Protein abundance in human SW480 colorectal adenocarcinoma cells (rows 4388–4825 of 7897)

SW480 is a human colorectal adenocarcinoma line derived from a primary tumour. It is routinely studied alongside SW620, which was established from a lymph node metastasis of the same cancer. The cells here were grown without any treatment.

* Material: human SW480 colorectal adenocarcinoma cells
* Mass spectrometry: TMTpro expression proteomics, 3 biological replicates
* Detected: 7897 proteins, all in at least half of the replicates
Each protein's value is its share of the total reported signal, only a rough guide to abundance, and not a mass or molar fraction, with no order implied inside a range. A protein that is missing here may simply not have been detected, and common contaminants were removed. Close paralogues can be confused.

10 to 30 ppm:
Symbol,Accession,Name
AAK1,Q2M2I8,AP2-associated protein kinase 1
ABHD17B,Q5VST6,Alpha/beta hydrolase domain-containing protein 17B
ABRAXAS1,Q6UWZ7,BRCA1-A complex subunit Abraxas 1
ACSF3,Q4G176,"Malonate--CoA ligase ACSF3, mitochondrial"
ACTR1B,P42025,Beta-centractin
ADGRG1,Q9Y653,Adhesion G-protein coupled receptor G1
AFG2B,Q9BVQ7,ATPase family gene 2 protein homolog B
AGAP3,Q96P47,"Arf-GAP with GTPase, ANK repeat and PH domain-containing protein 3"
AGPAT1,Q99943,1-acyl-sn-glycerol-3-phosphate acyltransferase alpha
AGPAT3,Q9NRZ7,1-acyl-sn-glycerol-3-phosphate acyltransferase gamma
ALG11,Q2TAA5,"GDP-Man:Man(3)GlcNAc(2)-PP-Dol alpha-1,2-mannosyltransferase"
ALG2,Q9H553,"Alpha-1,3/1,6-mannosyltransferase ALG2"
ALKBH4,Q9NXW9,Alpha-ketoglutarate-dependent dioxygenase alkB homolog 4
ANKRD12,Q6UB98,Ankyrin repeat domain-containing protein 12
ANKS1A,Q92625,Ankyrin repeat and SAM domain-containing protein 1A
ANKZF1,Q9H8Y5,tRNA endonuclease ANKZF1
ARFRP1,Q13795,ADP-ribosylation factor-related protein 1
ARG1,P05089,Arginase-1
ARG2,P78540,"Arginase-2, mitochondrial"
ARHGAP26,Q9UNA1,Rho GTPase-activating protein 26
ARID3A,Q99856,AT-rich interactive domain-containing protein 3A
ARL14EP,Q8N8R7,ARL14 effector protein
ARL6IP5,O75915,PRA1 family protein 3
ARMH3,Q5T2E6,Armadillo-like helical domain-containing protein 3
ASAP2,O43150,"Arf-GAP with SH3 domain, ANK repeat and PH domain-containing protein 2"
ASDURF,L0R819,ASNSD1 upstream open reading frame protein
ASRGL1,Q7L266,Isoaspartyl peptidase/L-asparaginase
ATE1,O95260,Arginyl-tRNA--protein transferase 1
ATG13,O75143,Autophagy-related protein 13
ATG2B,Q96BY7,Autophagy-related protein 2 homolog B
ATG5,Q9H1Y0,Autophagy protein 5
AURKB,Q96GD4,Aurora kinase B
AVEN,Q9NQS1,Cell death regulator Aven
AZGP1,P25311,Zinc-alpha-2-glycoprotein
BAD,Q92934,Bcl2-associated agonist of cell death
BCKDHB,P21953,"2-oxoisovalerate dehydrogenase subunit beta, mitochondrial"
BCL7A,Q4VC05,B-cell CLL/lymphoma 7 protein family member A
BEND3,Q5T5X7,BEN domain-containing protein 3
BIN3,Q9NQY0,Bridging integrator 3
BNIP2,Q12982,BCL2/adenovirus E1B 19 kDa protein-interacting protein 2
BUB1,O43683,Mitotic checkpoint serine/threonine-protein kinase BUB1
C1orf174,Q8IYL3,UPF0688 protein C1orf174
C2CD2L,O14523,Phospholipid transfer protein C2CD2L
CACTIN,Q8WUQ7,Splicing factor Cactin
CACUL1,Q86Y37,CDK2-associated and cullin domain-containing protein 1
CADM1,Q9BY67,Cell adhesion molecule 1
CADPS2,Q86UW7,Calcium-dependent secretion activator 2
CALCOCO1,Q9P1Z2,Calcium-binding and coiled-coil domain-containing protein 1
CAMLG,P49069,Guided entry of tail-anchored proteins factor CAMLG
CASP7,P55210,Caspase-7
CBX8,Q9HC52,Chromobox protein homolog 8
CCNY,Q8ND76,Cyclin-Y
CD320,Q9NPF0,CD320 antigen
CD99L2,Q8TCZ2,CD99 antigen-like protein 2
CDK10,Q15131,Cyclin-dependent kinase 10
CDK2AP1,O14519,Cyclin-dependent kinase 2-associated protein 1
CDKAL1,Q5VV42,Threonylcarbamoyladenosine tRNA methylthiotransferase
CEP192,Q8TEP8,Centrosomal protein of 192 kDa
CEP76,Q8TAP6,Centrosomal protein of 76 kDa
CEP85,Q6P2H3,Centrosomal protein of 85 kDa
CERS2,Q96G23,Ceramide synthase 2
CES1,P23141,Liver carboxylesterase 1
CHMP6,Q96FZ7,Charged multivesicular body protein 6
CHP1,Q99653,Calcineurin B homologous protein 1
CHPF,Q8IZ52,Chondroitin sulfate synthase 2
CKS2,P33552,Cyclin-dependent kinases regulatory subunit 2
CLN6,Q9NWW5,Ceroid-lipofuscinosis neuronal protein 6
CLSPN,Q9HAW4,Claspin
CMBL,Q96DG6,Carboxymethylenebutenolidase homolog
CMIP,Q8IY22,C-Maf-inducing protein
CNN3,Q15417,Calponin-3
COG2,Q14746,Conserved oligomeric Golgi complex subunit 2
COMMD1,Q8N668,COMM domain-containing protein 1
CRBN,Q96SW2,Protein cereblon
CTDSPL2,Q05D32,CTD small phosphatase-like protein 2
CTNNAL1,Q9UBT7,Alpha-catulin
CTTNBP2NL,Q9P2B4,CTTNBP2 N-terminal-like protein
CUSTOS,Q96C57,Protein CUSTOS
CWF19L2,Q2TBE0,CWF19-like protein 2
CYP2S1,Q96SQ9,Cytochrome P450 2S1
DACH2,Q96NX9,Dachshund homolog 2
DCTN6,O00399,Dynactin subunit 6
DCUN1D4,Q92564,DCN1-like protein 4
DDB2,Q92466,DNA damage-binding protein 2
DEGS1,O15121,Sphingolipid delta(4)-desaturase DES1
DEPDC7,Q96QD5,DEP domain-containing protein 7
DGUOK,Q16854,"Deoxyguanosine kinase, mitochondrial"
DHX35,Q9H5Z1,Probable ATP-dependent RNA helicase DHX35
DMAC2,Q9NW81,Distal membrane-arm assembly complex protein 2
DMAP1,Q9NPF5,DNA methyltransferase 1-associated protein 1
DNAJC12,Q9UKB3,DnaJ homolog subfamily C member 12
DOCK11,Q5JSL3,Dedicator of cytokinesis protein 11
DOCK6,Q96HP0,Dedicator of cytokinesis protein 6
DPM3,Q9P2X0,Dolichol-phosphate mannosyltransferase subunit 3
DUS1L,Q6P1R4,tRNA-dihydrouridine(16/17) synthase [NAD(P)(+)]-like
DUSP12,Q9UNI6,Dual specificity protein phosphatase 12
DYNLT3,P51808,Dynein light chain Tctex-type 3
E2F4,Q16254,Transcription factor E2F4
EAF1,Q96JC9,ELL-associated factor 1
EEF2K,O00418,Eukaryotic elongation factor 2 kinase
EFNB1,P98172,Ephrin-B1
EI24,O14681,Etoposide-induced protein 2.4 homolog
ELOVL1,Q9BW60,Very long chain fatty acid elongase 1
EMC3,Q9P0I2,ER membrane protein complex subunit 3
ENPP4,Q9Y6X5,Bis(5'-adenosyl)-triphosphatase ENPP4
EP400,Q96L91,E1A-binding protein p400
ERCC5,P28715,DNA excision repair protein ERCC-5
ERI1,Q8IV48,3'-5' exoribonuclease 1
ETV6,P41212,Transcription factor ETV6
FADD,Q13158,FAS-associated death domain protein
FARS2,O95363,"Phenylalanine--tRNA ligase, mitochondrial"
FBXO28,Q9NVF7,F-box only protein 28
FBXO3,Q9UK99,F-box only protein 3
FBXW11,Q9UKB1,F-box/WD repeat-containing protein 11
FGFR1OP2,Q9NVK5,FGFR1 oncogene partner 2
FHIP1B,Q8N612,FHF complex subunit HOOK-interacting protein 1B
FNTB,P49356,Protein farnesyltransferase subunit beta
FPGS,Q05932,"Folylpolyglutamate synthase, mitochondrial"
FRYL,O94915,Protein furry homolog-like
GABPB1,Q06547,GA-binding protein subunit beta-1
GATB,O75879,"Glutamyl-tRNA(Gln) amidotransferase subunit B, mitochondrial"
GFM2,Q969S9,"Ribosome-releasing factor 2, mitochondrial"
GID8,Q9NWU2,Glucose-induced degradation protein 8 homolog
GINS1,Q14691,DNA replication complex GINS protein PSF1
GIT2,Q14161,ARF GTPase-activating protein GIT2
GON7,Q9BXV9,EKC/KEOPS complex subunit GON7
GPC1,P35052,Glypican-1
GRN,P28799,Progranulin
GSE1,Q14687,Genetic suppressor element 1
GSK3A,P49840,Glycogen synthase kinase-3 alpha
GSTT1,P30711,Glutathione S-transferase theta-1
GTF2A2,P52657,Transcription initiation factor IIA subunit 2
GTF2H2,Q13888,General transcription factor IIH subunit 2
GTPBP3,Q969Y2,"5-taurinomethyluridine-[tRNA] synthase subunit GTPB3, mitochondrial"
GUK1,Q16774,Guanylate kinase
HDAC7,Q8WUI4,Histone deacetylase 7
HDDC3,Q8N4P3,"Guanosine-3',5'-bis(diphosphate) 3'-pyrophosphohydrolase MESH1"
HEMK2,Q9Y5N5,Methyltransferase HEMK2
HERC1,Q15751,Probable E3 ubiquitin-protein ligase HERC1
HIGD2A,Q9BW72,"HIG1 domain family member 2A, mitochondrial"
HINT3,Q9NQE9,Adenosine 5'-monophosphoramidase HINT3
HMG20A,Q9NP66,High mobility group protein 20A
HOMER1,Q86YM7,Homer protein homolog 1
HPS6,Q86YV9,BLOC-2 complex member HPS6
HSD17B8,Q92506,(3R)-3-hydroxyacyl-CoA dehydrogenase
HUS1,O60921,Checkpoint protein HUS1
ICAM2,P13598,Intercellular adhesion molecule 2
IFIT5,Q13325,Interferon-induced protein with tetratricopeptide repeats 5
IFT56,A0AVF1,Intraflagellar transport protein 56
INPP1,P49441,Inositol polyphosphate 1-phosphatase
INTS12,Q96CB8,Integrator complex subunit 12
INTS5,Q6P9B9,Integrator complex subunit 5
INTS8,Q75QN2,Integrator complex subunit 8
IQSEC1,Q6DN90,IQ motif and SEC7 domain-containing protein 1
IRAK1,P51617,Interleukin-1 receptor-associated kinase 1
IRS2,Q9Y4H2,Insulin receptor substrate 2
ISCU,Q9H1K1,Iron-sulfur cluster assembly enzyme ISCU
JADE3,Q92613,Protein Jade-3
JMY,Q8N9B5,Junction-mediating and -regulatory protein
KANK1,Q14678,KN motif and ankyrin repeat domain-containing protein 1
KCTD3,Q9Y597,BTB/POZ domain-containing protein KCTD3
KDM4A,O75164,Lysine-specific demethylase 4A
KIF1C,O43896,Kinesin-like protein KIF1C
KLHDC4,Q8TBB5,Kelch domain-containing protein 4
KLHL11,Q9NVR0,Kelch-like protein 11
LAMB3,Q13751,Laminin subunit beta-3
LAMTOR5,O43504,Ragulator complex protein LAMTOR5
LGMN,Q99538,Legumain
LHPP,Q9H008,Phospholysine phosphohistidine inorganic pyrophosphate phosphatase
LLGL1,Q15334,Lethal(2) giant larvae protein homolog 1
LRATD2,Q96KN1,Protein LRATD2
LRRC1,Q9BTT6,Leucine-rich repeat-containing protein 1
LTN1,O94822,E3 ubiquitin-protein ligase listerin
LYRM7,Q5U5X0,Complex III assembly factor LYRM7
MAGI1,Q96QZ7,"Membrane-associated guanylate kinase, WW and PDZ domain-containing protein 1"
MAML2,Q8IZL2,Mastermind-like protein 2
MAP2K7,O14733,Dual specificity mitogen-activated protein kinase kinase 7
MAP3K2,Q9Y2U5,Mitogen-activated protein kinase kinase kinase 2
MAPRE3,Q9UPY8,Microtubule-associated protein RP/EB family member 3
MAPT,P10636,Microtubule-associated protein tau
MARCHF5,Q9NX47,E3 ubiquitin-protein ligase MARCHF5
MB21D2,Q8IYB1,Nucleotidyltransferase MB21D2
MBD2,Q9UBB5,Methyl-CpG-binding domain protein 2
MBOAT2,Q6ZWT7,Membrane-bound glycerophospholipid O-acyltransferase 2
MCUR1,Q96AQ8,Mitochondrial calcium uniporter regulator 1
MED15,Q96RN5,Mediator of RNA polymerase II transcription subunit 15
MED25,Q71SY5,Mediator of RNA polymerase II transcription subunit 25
MED8,Q96G25,Mediator of RNA polymerase II transcription subunit 8
MEN1,O00255,Menin
MFSD10,Q14728,Major facilitator superfamily domain-containing protein 10
MGAT1,P26572,"Alpha-1,3-mannosyl-glycoprotein 2-beta-N-acetylglucosaminyltransferase"
MICALL1,Q8N3F8,MICAL-like protein 1
MID1IP1,Q9NPA3,Mid1-interacting protein 1
MIER1,Q8N108,Mesoderm induction early response protein 1
MLST8,Q9BVC4,Target of rapamycin complex subunit LST8
MLYCD,O95822,"Malonyl-CoA decarboxylase, mitochondrial"
MMGT1,Q8N4V1,ER membrane protein complex subunit 5
MND1,Q9BWT6,Meiotic nuclear division protein 1 homolog
MON1B,Q7L1V2,Vacuolar fusion protein MON1 homolog B
MRPL23,Q16540,Large ribosomal subunit protein uL23m
MRPS18C,Q9Y3D5,Small ribosomal subunit protein bS18m
MRPS21,P82921,Small ribosomal subunit protein bS21m
MTFP1,Q9UDX5,Mitochondrial fission process protein 1
MTFR1L,Q9H019,Mitochondrial fission regulator 1-like
MTIF3,Q9H2K0,"Translation initiation factor IF-3, mitochondrial"
MTMR12,Q9C0I1,Myotubularin-related protein 12
MTMR9,Q96QG7,Myotubularin-related protein 9
MVB12A,Q96EY5,Multivesicular body subunit 12A
MYD88,Q99836,Myeloid differentiation primary response protein MyD88
N4BP1,O75113,NEDD4-binding protein 1
NAA16,Q6N069,"N-alpha-acetyltransferase 16, NatA auxiliary subunit"
NAA40,Q86UY6,N-alpha-acetyltransferase 40
NAB1,Q13506,NGFI-A-binding protein 1
NAV2,Q8IVL1,Neuron navigator 2
NCKIPSD,Q9NZQ3,NCK-interacting protein with SH3 domain
NCOA6,Q14686,Nuclear receptor coactivator 6
NCS1,P62166,Neuronal calcium sensor 1
NDC1,Q9BTX1,Nucleoporin NDC1
NDUFA11,Q86Y39,NADH dehydrogenase [ubiquinone] 1 alpha subcomplex subunit 11
NDUFA13,Q9P0J0,NADH dehydrogenase [ubiquinone] 1 alpha subcomplex subunit 13
NDUFS7,O75251,"NADH dehydrogenase [ubiquinone] iron-sulfur protein 7, mitochondrial"
NECTIN1,Q15223,Nectin-1
NEMP1,O14524,Nuclear envelope integral membrane protein 1
NFYB,P25208,Nuclear transcription factor Y subunit beta
NGLY1,Q96IV0,Peptide-N(4)-(N-acetyl-beta-glucosaminyl)asparagine amidase
NME7,Q9Y5B8,Nucleoside diphosphate kinase homolog 7
NOL4L,Q96MY1,Nucleolar protein 4-like
NOP9,Q86U38,Nucleolar protein 9
NOTUM,Q6P988,Palmitoleoyl-protein carboxylesterase NOTUM
NR2C2AP,Q86WQ0,Nuclear receptor 2C2-associated protein
NR2F2,P24468,COUP transcription factor 2
NRBF2,Q96F24,Nuclear receptor-binding factor 2
NSD3,Q9BZ95,Histone-lysine N-methyltransferase NSD3
NSL1,Q96IY1,Kinetochore-associated protein NSL1 homolog
NSMAF,Q92636,Protein FAN
NUDT16L1,Q9BRJ7,Tudor-interacting repair regulator protein
NUDT2,P50583,Bis(5'-nucleosyl)-tetraphosphatase [asymmetrical]
NUFIP1,Q9UHK0,FMR1-interacting protein NUFIP1
OAS3,Q9Y6K5,2'-5'-oligoadenylate synthase 3
OSBPL11,Q9BXB4,Oxysterol-binding protein-related protein 11
OVCA2,Q8WZ82,Esterase OVCA2
P3H4,Q92791,Endoplasmic reticulum protein SC65
PALLD,Q8WX93,Palladin
PANX1,Q96RD7,Pannexin-1
PARD3,Q8TEW0,Partitioning defective 3 homolog
PARD6B,Q9BYG5,Partitioning defective 6 homolog beta
PARS2,Q7L3T8,"Probable proline--tRNA ligase, mitochondrial"
PCYOX1L,Q8NBM8,Prenylcysteine oxidase 1-like
PDCD2,Q16342,Programmed cell death protein 2
PDCL,Q13371,Phosducin-like protein
PEA15,Q15121,Astrocytic phosphoprotein PEA-15
PGM2L1,Q6PCE3,"Glucose 1,6-bisphosphate synthase"
PGRMC2,O15173,Membrane-associated progesterone receptor component 2
PHACTR4,Q8IZ21,Phosphatase and actin regulator 4
PHC2,Q8IXK0,Polyhomeotic-like protein 2
PI4KA,P42356,Phosphatidylinositol 4-kinase alpha
PIK3C3,Q8NEB9,Phosphatidylinositol 3-kinase catalytic subunit type 3
PIK3R1,P27986,Phosphatidylinositol 3-kinase regulatory subunit alpha
PIMREG,Q9BSJ6,Protein PIMREG
PIP4K2B,P78356,Phosphatidylinositol 5-phosphate 4-kinase type-2 beta
PKNOX1,P55347,Homeobox protein PKNOX1
PLA2G15,Q8NCC3,Lysosomal phospholipase A and acyltransferase
PLEKHA1,Q9HB21,Pleckstrin homology domain-containing family A member 1
PLEKHA7,Q6IQ23,Pleckstrin homology domain-containing family A member 7
PLGRKT,Q9HBL7,Plasminogen receptor (KT)
PMS1,P54277,PMS1 protein homolog 1
POGK,Q9P215,Pogo transposable element with KRAB domain
POGLUT1,Q8NBL1,Protein O-glucosyltransferase 1
POLB,P06746,DNA polymerase beta
POLE4,Q9NR33,DNA polymerase epsilon subunit 4
POLR2M,P0CAP2,DNA-directed RNA polymerase II subunit GRINL1A
POLR3D,P05423,DNA-directed RNA polymerase III subunit RPC4
POP4,O95707,Ribonuclease P protein subunit p29
POU2F1,P14859,"POU domain, class 2, transcription factor 1"
PPP1R12C,Q9BZL4,Protein phosphatase 1 regulatory subunit 12C
PPP1R1B,Q9UD71,Protein phosphatase 1 regulatory subunit 1B
PPP4R3B,Q5MIZ7,Serine/threonine-protein phosphatase 4 regulatory subunit 3B
PRNP,P04156,Major prion protein
PRORP,O15091,Mitochondrial ribonuclease P catalytic subunit
PRR12,Q9ULL5,Proline-rich protein 12
PRXL2A,Q9BRX8,Peroxiredoxin-like 2A
PSMC3IP,Q9P2W1,Homologous-pairing protein 2 homolog
PSMG3,Q9BT73,Proteasome assembly chaperone 3
PTPMT1,Q8WUK0,Phosphatidylglycerophosphatase and protein-tyrosine phosphatase 1
PTPRF,P10586,Receptor-type tyrosine-protein phosphatase F
PTPRJ,Q12913,Receptor-type tyrosine-protein phosphatase eta
PYROXD1,Q8WU10,Pyridine nucleotide-disulfide oxidoreductase domain-containing protein 1
RAB11FIP2,Q7L804,Rab11 family-interacting protein 2
RAB5B,P61020,Ras-related protein Rab-5B
RAB8B,Q92930,Ras-related protein Rab-8B
RABAC1,Q9UI14,Prenylated Rab acceptor protein 1
RABGGTB,P53611,Geranylgeranyl transferase type-2 subunit beta
RAD1,O60671,Cell cycle checkpoint protein RAD1
RAD51AP1,Q96B01,RAD51-associated protein 1
RALBP1,Q15311,RalA-binding protein 1
RALGAPB,Q86X10,Ral GTPase-activating protein subunit beta
RANBP6,O60518,Ran-binding protein 6
RASA3,Q14644,Ras GTPase-activating protein 3
RB1CC1,Q8TDY2,RB1-inducible coiled-coil protein 1
RBCK1,Q9BYM8,RanBP-type and C3HC4-type zinc finger-containing protein 1
RBM45,Q8IUH3,RNA-binding protein 45
RC3H1,Q5TC82,Roquin-1
RELCH,Q9P260,RAB11-binding protein RELCH
RHBDD2,Q6NTF9,Rhomboid domain-containing protein 2
RHOC,P08134,Rho-related GTP-binding protein RhoC
RIPK2,O43353,Receptor-interacting serine/threonine-protein kinase 2
RMC1,Q96DM3,Regulator of MON1-CCZ1 complex
RNF123,Q5XPI4,E3 ubiquitin-protein ligase RNF123
RNF126,Q9BV68,E3 ubiquitin-protein ligase RNF126
RNF14,Q9UBS8,E3 ubiquitin-protein ligase RNF14
RNF2,Q99496,E3 ubiquitin-protein ligase RING2
RPP14,O95059,Ribonuclease P protein subunit p14
RPS19BP1,Q86WX3,Active regulator of SIRT1
RPS27L,Q71UM5,Ribosomal protein eS27-like
RPUSD4,Q96CM3,"Pseudouridylate synthase RPUSD4, mitochondrial"
RRAS,P10301,Ras-related protein R-Ras
RREB1,Q92766,Ras-responsive element-binding protein 1
RSPRY1,Q96DX4,RING finger and SPRY domain-containing protein 1
RWDD1,Q9H446,RWD domain-containing protein 1
RXRB,P28702,Retinoic acid receptor RXR-beta
SAMD1,Q6SPF0,Sterile alpha motif domain-containing protein 1
SAMD4B,Q5PRF9,Protein Smaug homolog 2
SASS6,Q6UVJ0,Spindle assembly abnormal protein 6 homolog
SCO2,O43819,"Protein SCO2 homolog, mitochondrial"
SCRN3,Q0VDG4,Secernin-3
SEC24B,O95487,Protein transport protein Sec24B
SEMG1,P04279,Semenogelin-1
SERPINB8,P50452,Serpin B8
SETD2,Q9BYW2,Histone-lysine N-methyltransferase SETD2
SHKBP1,Q8TBC3,SH3KBP1-binding protein 1
SHOC2,Q9UQ13,Leucine-rich repeat protein SHOC-2
SHROOM4,Q9ULL8,Protein Shroom4
SIGMAR1,Q99720,Sigma non-opioid intracellular receptor 1
SIL1,Q9H173,Nucleotide exchange factor SIL1
SIRT2,Q8IXJ6,NAD-dependent protein deacetylase sirtuin-2
SLBP,Q14493,Histone RNA hairpin-binding protein
SLC19A1,P41440,Reduced folate transporter
SLC25A20,O43772,Mitochondrial carnitine/acylcarnitine carrier protein
SLC30A1,Q9Y6M5,Proton-coupled zinc antiporter SLC30A1
SLC35F6,Q8N357,Solute carrier family 35 member F6
SMARCA1,P28370,SWI/SNF-related matrix-associated actin-dependent regulator of chromatin subfamily A member 1
SMG5,Q9UPR3,Nonsense-mediated mRNA decay factor SMG5
SMIM12,Q96EX1,Small integral membrane protein 12
SNUPN,O95149,Snurportin-1
SNX17,Q15036,Sorting nexin-17
SORBS3,O60504,Vinexin
SP100,P23497,Nuclear autoantigen Sp-100
SPN,P16150,Leukosialin
SPRYD4,Q8WW59,SPRY domain-containing protein 4
SPTY2D1,Q68D10,Protein SPT2 homolog
SRCAP,Q6ZRS2,Helicase SRCAP
SRXN1,Q9BYN0,Sulfiredoxin-1
ST7,Q9NRC1,Suppressor of tumorigenicity 7 protein
STAMBPL1,Q96FJ0,AMSH-like protease
STARD10,Q9Y365,START domain-containing protein 10
STIM2,Q9P246,Stromal interaction molecule 2
STK38,Q15208,Serine/threonine-protein kinase 38
STX10,O60499,Syntaxin-10
SUPT7L,O94864,STAGA complex 65 subunit gamma
SVIL,O95425,Supervillin
SVIP,Q8NHG7,Small VCP/p97-interacting protein
TAB1,Q15750,TGF-beta-activated kinase 1 and MAP3K7-binding protein 1
TADA3,O75528,Transcriptional adapter 3
TAF2,Q6P1X5,Transcription initiation factor TFIID subunit 2
TAP1,Q03518,Antigen peptide transporter 1
TBC1D22A,Q8WUA7,TBC1 domain family member 22A
TBC1D2B,Q9UPU7,TBC1 domain family member 2B
TBCEL,Q5QJ74,Tubulin-specific chaperone cofactor E-like protein
TCAF1,Q9Y4C2,TRPM8 channel-associated factor 1
TDP1,Q9NUW8,Tyrosyl-DNA phosphodiesterase 1
TENT4B,Q8NDF8,Terminal nucleotidyltransferase 4B
TEX2,Q8IWB9,Testis-expressed protein 2
THADA,Q6YHU6,tRNA (32-2'-O)-methyltransferase regulator THADA
TIMM10B,Q9Y5J6,Mitochondrial import inner membrane translocase subunit Tim10 B
TIMM9,Q9Y5J7,Mitochondrial import inner membrane translocase subunit Tim9
TM7SF2,O76062,Delta(14)-sterol reductase TM7SF2
TMCO1,Q9UM00,Calcium load-activated calcium channel
TMEM161A,Q9NX61,Transmembrane protein 161A
TMEM30A,Q9NV96,Cell cycle control protein 50A
TNIK,Q9UKE5,TRAF2 and NCK-interacting protein kinase
TOM1L2,Q6ZVM7,TOM1-like protein 2
TOX4,O94842,TOX high mobility group box family member 4
TPPP3,Q9BW30,Tubulin polymerization-promoting protein family member 3
TPRN,Q4KMQ1,Taperin
TRAPPC8,Q9Y2L5,Trafficking protein particle complex subunit 8
TRIM16,O95361,Tripartite motif-containing protein 16
TRIM32,Q13049,E3 ubiquitin-protein ligase TRIM32
TRIM47,Q96LD4,E3 ubiquitin-protein ligase TRIM47
TRMT2A,Q8IZ69,tRNA (uracil-5-)-methyltransferase homolog A
TRPM7,Q96QT4,Transient receptor potential cation channel subfamily M member 7
TTC19,Q6DKK2,"Tetratricopeptide repeat protein 19, mitochondrial"
TTC33,Q6PID6,Tetratricopeptide repeat protein 33
TTC9,Q92623,Tetratricopeptide repeat protein 9A
TTYH3,Q9C0H2,Protein tweety homolog 3
TUBGCP6,Q96RT7,Gamma-tubulin complex component 6
TUT7,Q5VYS8,Terminal uridylyltransferase 7
TVP23B,Q9NYZ1,Golgi apparatus membrane protein TVP23 homolog B
TXNIP,Q9H3M7,Thioredoxin-interacting protein
TYW3,Q6IPR3,tRNA wybutosine-synthesizing protein 3 homolog
UAP1L1,Q3KQV9,UDP-N-acetylhexosamine pyrophosphorylase-like protein 1
UBAC1,Q9BSL1,Ubiquitin-associated domain-containing protein 1
UBAC2,Q8NBM4,Ubiquitin-associated domain-containing protein 2
UBE2C,O00762,Ubiquitin-conjugating enzyme E2 C
UBE2F,Q969M7,NEDD8-conjugating enzyme UBE2F
UGGT2,Q9NYU1,UDP-glucose:glycoprotein glucosyltransferase 2
UNC13D,Q70J99,Protein unc-13 homolog D
UQCR10,Q9UDW1,Cytochrome b-c1 complex subunit 9
USP1,O94782,Ubiquitin carboxyl-terminal hydrolase 1
UTP23,Q9BRU9,rRNA-processing protein UTP23 homolog
UXS1,Q8NBZ7,UDP-glucuronic acid decarboxylase 1
VIPAS39,Q9H9C1,Spermatogenesis-defective protein 39 homolog
VRK2,Q86Y07,Serine/threonine-protein kinase VRK2
VTI1A,Q96AJ9,Vesicle transport through interaction with t-SNAREs homolog 1A
WAC,Q9BTA9,WW domain-containing adapter protein with coiled-coil
WASF1,Q92558,Actin-binding protein WASF1
WDR81,Q562E7,WD repeat-containing protein 81
WDSUB1,Q8N9V3,"WD repeat, SAM and U-box domain-containing protein 1"
WIPI2,Q9Y4P8,WD repeat domain phosphoinositide-interacting protein 2
YAF2,Q8IY57,YY1-associated factor 2
YIF1A,O95070,Protein YIF1A
YIPF4,Q9BSR8,Protein YIPF4
YIPF5,Q969M3,Protein YIPF5
ZBTB1,Q9Y2K1,Zinc finger and BTB domain-containing protein 1
ZBTB11,O95625,Zinc finger and BTB domain-containing protein 11
ZBTB39,O15060,Zinc finger and BTB domain-containing protein 39
ZC3H7B,Q9UGR2,Zinc finger CCCH domain-containing protein 7B
ZDHHC5,Q9C0B5,Palmitoyltransferase ZDHHC5
ZFAND3,Q9H8U3,AN1-type zinc finger protein 3
ZFYVE19,Q96K21,Abscission/NoCut checkpoint regulator
ZKSCAN8,Q15776,Zinc finger protein with KRAB and SCAN domains 8
ZNF280D,Q6N043,Zinc finger protein 280D
ZNF3,P17036,Zinc finger protein 3
ZNF318,Q5VUA4,Zinc finger protein 318
ZNF512B,Q96KM6,Zinc finger protein 512B
ZNF687,Q8N1G0,Zinc finger protein 687
ZNF800,Q2TB10,Zinc finger protein 800
ZNHIT3,Q15649,Zinc finger HIT domain-containing protein 3
ZYG11B,Q9C0D3,Protein zyg-11 homolog B